Targeted polar metabolites in Cobetia sp. OBi1 cells incubated in glucose seawater medium

Cobetia sp. OBi1 is a marine gammaproteobacterium isolated from Puget Sound seawater on homarine (N-methylpicolinic acid), a common osmolyte made by phytoplankton. Cells grown overnight on glucose were pelleted, resuspended in fresh glucose seawater medium with ammonium for one hour, and harvested. A small targeted panel of polar metabolites linked to homarine breakdown and osmotic balance was measured by HILIC mass spectrometry.

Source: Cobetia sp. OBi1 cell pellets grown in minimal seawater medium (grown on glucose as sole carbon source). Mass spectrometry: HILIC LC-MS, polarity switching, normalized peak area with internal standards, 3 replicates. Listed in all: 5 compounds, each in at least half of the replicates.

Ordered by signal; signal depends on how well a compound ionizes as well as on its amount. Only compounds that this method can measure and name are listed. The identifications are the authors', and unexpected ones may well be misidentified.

5-Hydroxyectoine
Glutamic acid
Glutamine
Homarine
N-Methylglutamic acid

Peak areas of different compounds are not strictly comparable because they ionize differently. 5-Hydroxyectoine, a compatible solute used by halophilic bacteria against salt stress, makes up the largest share, followed by glutamate and glutamine. Homarine and N-methylglutamate are barely detected without added homarine.